Proteins captured with the Gas5 long non-coding RNA from mouse Hoxb8-immortalized hematopoietic progenitor cells

Gas5 (growth arrest-specific 5) is a long non-coding RNA whose levels depend on the RNA helicase DDX41, a gene whose inherited variants predispose to myelodysplastic syndrome and acute myeloid leukemia. Mouse fetal liver myeloid progenitors, kept immortal by an estradiol-dependent Hoxb8 transgene, were cross-linked with formaldehyde and lysed. Gas5 was pulled out with biotinylated complementary oligonucleotides on streptavidin beads, and the proteins that came with it were compared with those retrieved by a scrambled oligonucleotide of matched length and melting temperature.

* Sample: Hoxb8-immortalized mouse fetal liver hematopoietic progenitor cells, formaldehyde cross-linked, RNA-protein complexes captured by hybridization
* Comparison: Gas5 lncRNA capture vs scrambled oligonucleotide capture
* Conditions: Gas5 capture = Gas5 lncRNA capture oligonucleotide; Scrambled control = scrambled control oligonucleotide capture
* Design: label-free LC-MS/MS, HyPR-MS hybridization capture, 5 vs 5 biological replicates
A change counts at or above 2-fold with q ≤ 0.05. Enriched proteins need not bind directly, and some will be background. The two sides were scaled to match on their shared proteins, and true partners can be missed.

Of 204 proteins tested, 2 were enriched.

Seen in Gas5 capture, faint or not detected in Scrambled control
Gene,Description,Replicates detected
Eif3d,Eukaryotic translation initiation factor 3 subunit D,5/5
Sf3b3,Splicing factor 3B subunit 3,4/5

Eukaryotic translation initiation factor 3 subunit D and the spliceosome component Sf3b3 were recovered with the Gas5 capture oligonucleotide and not detected with the scrambled control. Both belong to RNA-handling machinery, which fits an RNA bait. Because formaldehyde cross-links whole complexes, a captured protein may be attached to Gas5 through other proteins rather than binding the RNA directly.